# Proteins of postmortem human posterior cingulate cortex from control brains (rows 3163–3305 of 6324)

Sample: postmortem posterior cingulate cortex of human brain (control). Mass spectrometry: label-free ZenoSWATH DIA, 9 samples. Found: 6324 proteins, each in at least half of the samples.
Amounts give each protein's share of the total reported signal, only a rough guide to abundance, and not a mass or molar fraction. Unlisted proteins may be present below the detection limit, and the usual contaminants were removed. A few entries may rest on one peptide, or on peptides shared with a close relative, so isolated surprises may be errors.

{"Symbol": "CTNNA1", "Protein": "Catenin alpha-1", "Amount (ppm)": 28, "Found in": "9/9"}
{"Symbol": "RAE1", "Protein": "mRNA export factor RAE1", "Amount (ppm)": 28, "Found in": "9/9"}
{"Symbol": "WDR26", "Protein": "WD repeat-containing protein 26", "Amount (ppm)": 28, "Found in": "9/9"}
{"Symbol": "GHDC", "Protein": "GH3 domain-containing protein", "Amount (ppm)": 28, "Found in": "9/9"}
{"Symbol": "HEBP2", "Protein": "Heme-binding protein 2", "Amount (ppm)": 28, "Found in": "9/9"}
{"Symbol": "HIP1", "Protein": "Huntingtin-interacting protein 1", "Amount (ppm)": 27, "Found in": "9/9"}
{"Symbol": "SYT5", "Protein": "Synaptotagmin-5", "Amount (ppm)": 27, "Found in": "9/9"}
{"Symbol": "CLIP1", "Protein": "CAP-Gly domain-containing linker protein 1", "Amount (ppm)": 27, "Found in": "9/9"}
{"Symbol": "DOCK10", "Protein": "Dedicator of cytokinesis protein 10", "Amount (ppm)": 27, "Found in": "9/9"}
{"Symbol": "GNG10", "Protein": "Guanine nucleotide-binding protein G(I)/G(S)/G(O) subunit gamma-10", "Amount (ppm)": 27, "Found in": "8/9"}
{"Symbol": "DAGLA", "Protein": "Diacylglycerol lipase-alpha", "Amount (ppm)": 27, "Found in": "9/9"}
{"Symbol": "FASTKD2", "Protein": "FAST kinase domain-containing protein 2, mitochondrial", "Amount (ppm)": 27, "Found in": "7/9"}
{"Symbol": "GYS2", "Protein": "Glycogen [starch] synthase, liver", "Amount (ppm)": 27, "Found in": "8/9"}
{"Symbol": "DGKG", "Protein": "Diacylglycerol kinase gamma", "Amount (ppm)": 27, "Found in": "9/9"}
{"Symbol": "SH2D5", "Protein": "SH2 domain-containing protein 5", "Amount (ppm)": 27, "Found in": "9/9"}
{"Symbol": "SPHK2", "Protein": "Sphingosine kinase 2", "Amount (ppm)": 27, "Found in": "9/9"}
{"Symbol": "BUB3", "Protein": "Mitotic checkpoint protein BUB3", "Amount (ppm)": 27, "Found in": "9/9"}
{"Symbol": "CELF4", "Protein": "CUGBP Elav-like family member 4", "Amount (ppm)": 27, "Found in": "9/9"}
{"Symbol": "NSDHL", "Protein": "Sterol-4-alpha-carboxylate 3-dehydrogenase, decarboxylating", "Amount (ppm)": 27, "Found in": "9/9"}
{"Symbol": "KIF5A", "Protein": "Kinesin heavy chain isoform 5A", "Amount (ppm)": 27, "Found in": "9/9"}
{"Symbol": "MRPS17", "Protein": "Small ribosomal subunit protein uS17m", "Amount (ppm)": 27, "Found in": "9/9"}
{"Symbol": "VMA22", "Protein": "Vacuolar ATPase assembly protein VMA22", "Amount (ppm)": 27, "Found in": "9/9"}
{"Symbol": "ASPH", "Protein": "Aspartyl/asparaginyl beta-hydroxylase", "Amount (ppm)": 27, "Found in": "9/9"}
{"Symbol": "SV2C", "Protein": "Synaptic vesicle glycoprotein 2C", "Amount (ppm)": 27, "Found in": "9/9"}
{"Symbol": "CC2D1A", "Protein": "Coiled-coil and C2 domain-containing protein 1A", "Amount (ppm)": 27, "Found in": "9/9"}
{"Symbol": "FHIP2A", "Protein": "FHF complex subunit HOOK interacting protein 2A", "Amount (ppm)": 27, "Found in": "9/9"}
{"Symbol": "PABPN1", "Protein": "Polyadenylate-binding protein 2", "Amount (ppm)": 27, "Found in": "9/9"}
{"Symbol": "MTM1", "Protein": "Myotubularin", "Amount (ppm)": 27, "Found in": "9/9"}
{"Symbol": "PTGFRN", "Protein": "Prostaglandin F2 receptor negative regulator", "Amount (ppm)": 27, "Found in": "9/9"}
{"Symbol": "SEL1L", "Protein": "Protein sel-1 homolog 1", "Amount (ppm)": 27, "Found in": "9/9"}
{"Symbol": "MKKS", "Protein": "Alternative protein MKKS", "Amount (ppm)": 27, "Found in": "9/9"}
{"Symbol": "ARFIP1", "Protein": "Arfaptin-1", "Amount (ppm)": 27, "Found in": "9/9"}
{"Symbol": "WDR17", "Protein": "WD repeat-containing protein 17", "Amount (ppm)": 27, "Found in": "9/9"}
{"Symbol": "NTMT1", "Protein": "N-terminal Xaa-Pro-Lys N-methyltransferase 1", "Amount (ppm)": 27, "Found in": "9/9"}
{"Symbol": "SLC12A6", "Protein": "Solute carrier family 12 member 6", "Amount (ppm)": 27, "Found in": "9/9"}
{"Symbol": "NT5C", "Protein": "5'(3')-deoxyribonucleotidase, cytosolic type", "Amount (ppm)": 27, "Found in": "9/9"}
{"Symbol": "GSDME", "Protein": "Gasdermin-E", "Amount (ppm)": 27, "Found in": "9/9"}
{"Symbol": "JAGN1", "Protein": "Protein jagunal homolog 1", "Amount (ppm)": 27, "Found in": "9/9"}
{"Symbol": "FRMD5", "Protein": "FERM domain-containing protein 5", "Amount (ppm)": 27, "Found in": "9/9"}
{"Symbol": "SYT3", "Protein": "Synaptotagmin-3", "Amount (ppm)": 27, "Found in": "9/9"}
{"Symbol": "MPDZ", "Protein": "Multiple PDZ domain protein", "Amount (ppm)": 27, "Found in": "9/9"}
{"Symbol": "PHKB", "Protein": "Phosphorylase b kinase regulatory subunit beta", "Amount (ppm)": 27, "Found in": "9/9"}
{"Symbol": "CT45A10/CT45A8/CT45A9/…", "Protein": "Cancer/testis antigen family 45 member A10", "Amount (ppm)": 27, "Found in": "9/9"}
{"Symbol": "PDE1C", "Protein": "Dual specificity calcium/calmodulin-dependent 3',5'-cyclic nucleotide phosphodiesterase 1C", "Amount (ppm)": 27, "Found in": "9/9"}
{"Symbol": "TSC22D2", "Protein": "TSC22 domain family protein 2", "Amount (ppm)": 27, "Found in": "9/9"}
{"Symbol": "KCTD21", "Protein": "BTB/POZ domain-containing protein KCTD21", "Amount (ppm)": 27, "Found in": "9/9"}
{"Symbol": "TPD52L1", "Protein": "Tumor protein D53", "Amount (ppm)": 27, "Found in": "9/9"}
{"Symbol": "TRMT112", "Protein": "Multifunctional methyltransferase subunit TRM112-like protein", "Amount (ppm)": 27, "Found in": "9/9"}
{"Symbol": "FAM98A", "Protein": "Protein FAM98A", "Amount (ppm)": 27, "Found in": "9/9"}
{"Symbol": "RFTN2", "Protein": "Raftlin-2", "Amount (ppm)": 27, "Found in": "9/9"}
{"Symbol": "ITGA6", "Protein": "Integrin alpha-6", "Amount (ppm)": 27, "Found in": "9/9"}
{"Symbol": "SEC24D", "Protein": "Protein transport protein Sec24D", "Amount (ppm)": 27, "Found in": "9/9"}
{"Symbol": "TAGLN2", "Protein": "Transgelin-2", "Amount (ppm)": 27, "Found in": "9/9"}
{"Symbol": "CAMSAP1", "Protein": "Calmodulin-regulated spectrin-associated protein 1", "Amount (ppm)": 27, "Found in": "9/9"}
{"Symbol": "SSH2", "Protein": "Protein phosphatase Slingshot homolog 2", "Amount (ppm)": 27, "Found in": "8/9"}
{"Symbol": "ITM2C", "Protein": "Integral membrane protein 2C", "Amount (ppm)": 27, "Found in": "9/9"}
{"Symbol": "MAGED2", "Protein": "Melanoma-associated antigen D2", "Amount (ppm)": 26, "Found in": "9/9"}
{"Symbol": "SUMO2", "Protein": "Small ubiquitin-related modifier 2", "Amount (ppm)": 26, "Found in": "9/9"}
{"Symbol": "SAMHD1", "Protein": "Deoxynucleoside triphosphate triphosphohydrolase SAMHD1", "Amount (ppm)": 26, "Found in": "9/9"}
{"Symbol": "TRPV2", "Protein": "Transient receptor potential cation channel subfamily V member 2", "Amount (ppm)": 26, "Found in": "9/9"}
{"Symbol": "CBARP", "Protein": "Voltage-dependent calcium channel beta subunit-associated regulatory protein", "Amount (ppm)": 26, "Found in": "9/9"}
{"Symbol": "F13A1", "Protein": "Coagulation factor XIII A chain", "Amount (ppm)": 26, "Found in": "9/9"}
{"Symbol": "ACOT8", "Protein": "Acyl-coenzyme A thioesterase 8", "Amount (ppm)": 26, "Found in": "9/9"}
{"Symbol": "TMED7", "Protein": "Transmembrane emp24 domain-containing protein 7", "Amount (ppm)": 26, "Found in": "9/9"}
{"Symbol": "RNF123", "Protein": "E3 ubiquitin-protein ligase RNF123", "Amount (ppm)": 26, "Found in": "9/9"}
{"Symbol": "U2AF1", "Protein": "Splicing factor U2AF 35 kDa subunit", "Amount (ppm)": 26, "Found in": "9/9"}
{"Symbol": "HLA-B", "Protein": "HLA class I histocompatibility antigen, B alpha chain", "Amount (ppm)": 26, "Found in": "9/9"}
{"Symbol": "RABGEF1", "Protein": "Rab5 GDP/GTP exchange factor", "Amount (ppm)": 26, "Found in": "9/9"}
{"Symbol": "FAM3C", "Protein": "Protein FAM3C", "Amount (ppm)": 26, "Found in": "9/9"}
{"Symbol": "ISCA1", "Protein": "Iron-sulfur cluster assembly 1 homolog, mitochondrial", "Amount (ppm)": 26, "Found in": "9/9"}
{"Symbol": "RAB28", "Protein": "Ras-related protein Rab-28", "Amount (ppm)": 26, "Found in": "9/9"}
{"Symbol": "LRRC14", "Protein": "Leucine-rich repeat-containing protein 14", "Amount (ppm)": 26, "Found in": "9/9"}
{"Symbol": "ASL", "Protein": "Argininosuccinate lyase", "Amount (ppm)": 26, "Found in": "9/9"}
{"Symbol": "VWF", "Protein": "von Willebrand factor", "Amount (ppm)": 26, "Found in": "9/9"}
{"Symbol": "MRPS22", "Protein": "Small ribosomal subunit protein mS22", "Amount (ppm)": 26, "Found in": "9/9"}
{"Symbol": "OLFM2", "Protein": "Noelin-2", "Amount (ppm)": 26, "Found in": "9/9"}
{"Symbol": "PPFIA4", "Protein": "Liprin-alpha-4", "Amount (ppm)": 26, "Found in": "9/9"}
{"Symbol": "FLRT2", "Protein": "Leucine-rich repeat transmembrane protein FLRT2", "Amount (ppm)": 26, "Found in": "9/9"}
{"Symbol": "EPB41", "Protein": "Protein 4.1", "Amount (ppm)": 26, "Found in": "9/9"}
{"Symbol": "RPL19", "Protein": "Large ribosomal subunit protein eL19", "Amount (ppm)": 26, "Found in": "9/9"}
{"Symbol": "NUDT16L1", "Protein": "Tudor-interacting repair regulator protein", "Amount (ppm)": 26, "Found in": "9/9"}
{"Symbol": "VTI1B", "Protein": "Vesicle transport through interaction with t-SNAREs homolog 1B", "Amount (ppm)": 26, "Found in": "9/9"}
{"Symbol": "RAB37", "Protein": "Ras-related protein Rab-37", "Amount (ppm)": 26, "Found in": "9/9"}
{"Symbol": "RRAS2", "Protein": "Ras-related protein R-Ras2", "Amount (ppm)": 26, "Found in": "9/9"}
{"Symbol": "ZER1", "Protein": "Protein zer-1 homolog", "Amount (ppm)": 26, "Found in": "9/9"}
{"Symbol": "ADH1B", "Protein": "All-trans-retinol dehydrogenase [NAD(+)] ADH1B", "Amount (ppm)": 26, "Found in": "8/9"}
{"Symbol": "EEFSEC", "Protein": "Selenocysteine-specific elongation factor", "Amount (ppm)": 26, "Found in": "9/9"}
{"Symbol": "HOOK3", "Protein": "Protein Hook homolog 3", "Amount (ppm)": 26, "Found in": "9/9"}
{"Symbol": "BABAM1", "Protein": "BRISC and BRCA1-A complex member 1", "Amount (ppm)": 26, "Found in": "9/9"}
{"Symbol": "PPP2R5A", "Protein": "Serine/threonine-protein phosphatase 2A 56 kDa regulatory subunit alpha isoform", "Amount (ppm)": 26, "Found in": "9/9"}
{"Symbol": "UAP1", "Protein": "UDP-N-acetylhexosamine pyrophosphorylase", "Amount (ppm)": 26, "Found in": "9/9"}
{"Symbol": "EDC4", "Protein": "Enhancer of mRNA-decapping protein 4", "Amount (ppm)": 26, "Found in": "9/9"}
{"Symbol": "LUZP1", "Protein": "Leucine zipper protein 1", "Amount (ppm)": 26, "Found in": "9/9"}
{"Symbol": "PEA15", "Protein": "Astrocytic phosphoprotein PEA-15", "Amount (ppm)": 26, "Found in": "9/9"}
{"Symbol": "TIMM21", "Protein": "Mitochondrial import inner membrane translocase subunit Tim21", "Amount (ppm)": 26, "Found in": "9/9"}
{"Symbol": "PDK1", "Protein": "[Pyruvate dehydrogenase (acetyl-transferring)] kinase isozyme 1, mitochondrial", "Amount (ppm)": 26, "Found in": "9/9"}
{"Symbol": "ACSF2", "Protein": "Medium-chain acyl-CoA ligase ACSF2, mitochondrial", "Amount (ppm)": 26, "Found in": "9/9"}
{"Symbol": "AKR1C2", "Protein": "Aldo-keto reductase family 1 member C2", "Amount (ppm)": 26, "Found in": "9/9"}
{"Symbol": "ATXN3", "Protein": "Ataxin-3", "Amount (ppm)": 26, "Found in": "8/9"}
{"Symbol": "GLYR1", "Protein": "Cytokine-like nuclear factor N-PAC", "Amount (ppm)": 26, "Found in": "9/9"}
{"Symbol": "PARS2", "Protein": "Probable proline--tRNA ligase, mitochondrial", "Amount (ppm)": 26, "Found in": "9/9"}
{"Symbol": "BNIP3L", "Protein": "BCL2/adenovirus E1B 19 kDa protein-interacting protein 3-like", "Amount (ppm)": 26, "Found in": "9/9"}
{"Symbol": "CTSH", "Protein": "Pro-cathepsin H", "Amount (ppm)": 25, "Found in": "9/9"}
{"Symbol": "CLTCL1", "Protein": "Clathrin heavy chain 2", "Amount (ppm)": 25, "Found in": "9/9"}
{"Symbol": "COMMD4", "Protein": "COMM domain-containing protein 4", "Amount (ppm)": 25, "Found in": "9/9"}
{"Symbol": "ADAM9", "Protein": "Disintegrin and metalloproteinase domain-containing protein 9", "Amount (ppm)": 25, "Found in": "9/9"}
{"Symbol": "SUMO1", "Protein": "Small ubiquitin-related modifier 1", "Amount (ppm)": 25, "Found in": "9/9"}
{"Symbol": "BCL2L2", "Protein": "Bcl-2-like protein 2", "Amount (ppm)": 25, "Found in": "9/9"}
{"Symbol": "SPIRE1", "Protein": "Protein spire homolog 1", "Amount (ppm)": 25, "Found in": "9/9"}
{"Symbol": "NUP50", "Protein": "Nuclear pore complex protein Nup50", "Amount (ppm)": 25, "Found in": "8/9"}
{"Symbol": "DNAJC7", "Protein": "DnaJ homolog subfamily C member 7", "Amount (ppm)": 25, "Found in": "9/9"}
{"Symbol": "NPEPL1", "Protein": "Probable aminopeptidase NPEPL1", "Amount (ppm)": 25, "Found in": "9/9"}
{"Symbol": "ARSA", "Protein": "Arylsulfatase A", "Amount (ppm)": 25, "Found in": "9/9"}
{"Symbol": "NT5E", "Protein": "5'-nucleotidase", "Amount (ppm)": 25, "Found in": "9/9"}
{"Symbol": "RGS12", "Protein": "Regulator of G-protein signaling 12", "Amount (ppm)": 25, "Found in": "9/9"}
{"Symbol": "CNNM1", "Protein": "Metal transporter CNNM1", "Amount (ppm)": 25, "Found in": "9/9"}
{"Symbol": "DCAF7", "Protein": "DDB1- and CUL4-associated factor 7", "Amount (ppm)": 25, "Found in": "9/9"}
{"Symbol": "CHORDC1", "Protein": "Cysteine and histidine-rich domain-containing protein 1", "Amount (ppm)": 25, "Found in": "9/9"}
{"Symbol": "YJEFN3", "Protein": "YjeF N-terminal domain-containing protein 3", "Amount (ppm)": 25, "Found in": "9/9"}
{"Symbol": "CHM", "Protein": "Rab proteins geranylgeranyltransferase component A 1", "Amount (ppm)": 25, "Found in": "9/9"}
{"Symbol": "ATP6V0D2", "Protein": "V-type proton ATPase subunit d 2", "Amount (ppm)": 25, "Found in": "8/9"}
{"Symbol": "GOLGA7", "Protein": "Golgin subfamily A member 7", "Amount (ppm)": 25, "Found in": "9/9"}
{"Symbol": "SYNRG", "Protein": "Synergin gamma", "Amount (ppm)": 25, "Found in": "9/9"}
{"Symbol": "ARHGEF11", "Protein": "Rho guanine nucleotide exchange factor 11", "Amount (ppm)": 25, "Found in": "9/9"}
{"Symbol": "UGDH", "Protein": "UDP-glucose 6-dehydrogenase", "Amount (ppm)": 25, "Found in": "9/9"}
{"Symbol": "SPAG9", "Protein": "C-Jun-amino-terminal kinase-interacting protein 4", "Amount (ppm)": 25, "Found in": "9/9"}
{"Symbol": "DYNLRB1", "Protein": "Dynein light chain roadblock-type 1", "Amount (ppm)": 25, "Found in": "9/9"}
{"Symbol": "OPHN1", "Protein": "Oligophrenin-1", "Amount (ppm)": 25, "Found in": "9/9"}
{"Symbol": "SIK3", "Protein": "Serine/threonine-protein kinase SIK3", "Amount (ppm)": 25, "Found in": "9/9"}
{"Symbol": "DCAKD", "Protein": "Dephospho-CoA kinase domain-containing protein", "Amount (ppm)": 25, "Found in": "9/9"}
{"Symbol": "TRIM32", "Protein": "E3 ubiquitin-protein ligase TRIM32", "Amount (ppm)": 25, "Found in": "9/9"}
{"Symbol": "RANBP3", "Protein": "Ran-binding protein 3", "Amount (ppm)": 25, "Found in": "9/9"}
{"Symbol": "ADA", "Protein": "Adenosine deaminase", "Amount (ppm)": 25, "Found in": "9/9"}
{"Symbol": "ACTN3", "Protein": "Alpha-actinin-3", "Amount (ppm)": 25, "Found in": "9/9"}
{"Symbol": "LSM7", "Protein": "U6 snRNA-associated Sm-like protein LSm7", "Amount (ppm)": 25, "Found in": "9/9"}
{"Symbol": "LSM1", "Protein": "U6 snRNA-associated Sm-like protein LSm1", "Amount (ppm)": 25, "Found in": "9/9"}
{"Symbol": "ZRANB2", "Protein": "Zinc finger Ran-binding domain-containing protein 2", "Amount (ppm)": 25, "Found in": "9/9"}
{"Symbol": "CCZ1B/CCZ1", "Protein": "Vacuolar fusion protein CCZ1 homolog B", "Amount (ppm)": 25, "Found in": "9/9"}
{"Symbol": "DENND10", "Protein": "DENN domain-containing protein 10", "Amount (ppm)": 25, "Found in": "9/9"}
{"Symbol": "MAPK9", "Protein": "Mitogen-activated protein kinase 9", "Amount (ppm)": 25, "Found in": "9/9"}
{"Symbol": "AMBP", "Protein": "Protein AMBP", "Amount (ppm)": 25, "Found in": "9/9"}
{"Symbol": "STX10", "Protein": "Syntaxin-10", "Amount (ppm)": 25, "Found in": "8/9"}
{"Symbol": "HLA-C", "Protein": "HLA class I histocompatibility antigen, C alpha chain", "Amount (ppm)": 25, "Found in": "7/9"}